== Staphylococcus aureus SAOUHSC_02774 CMD domain-containing protein [Q2FVE0] ==

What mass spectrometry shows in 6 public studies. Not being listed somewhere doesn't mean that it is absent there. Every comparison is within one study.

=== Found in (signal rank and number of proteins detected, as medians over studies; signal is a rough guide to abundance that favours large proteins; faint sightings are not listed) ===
  cultured cells  no. 970 of 1400 (5 studies, 320 to 1100)

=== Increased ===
  ciprofloxacin-resistant Staphylococcus aureus (strain NCTC 8325 background); A549 cell infection environment vs TSB medium: 2.3× (n=3)
  ciprofloxacin-resistant Staphylococcus aureus (strain NCTC 8325 background) vs ciprofloxacin-sensitive Staphylococcus aureus (strain NCTC 8325 background); ciprofloxacin-resistant vs ciprofloxacin-sensitive strain, both in TSB medium: 1.7× (n=3)

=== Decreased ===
  Staphylococcus aureus USA300 JE2 strains grown in Mueller-Hinton broth; monensin-resistant mutant 1 vs susceptible parent strain: 1.7× (n=2)
  Staphylococcus aureus USA300 JE2 strains grown in Mueller-Hinton broth; monensin-resistant mutant 2 vs susceptible parent strain: 10× (n=2)
  Staphylococcus aureus USA300 JE2 strains grown in Mueller-Hinton broth; monensin-resistant mutant 3 vs susceptible parent strain: 1.7× (n=2)
  Staphylococcus aureus USA300 JE2 strains grown in Mueller-Hinton broth; monensin-resistant mutant 4 vs susceptible parent strain: 13× (n=2)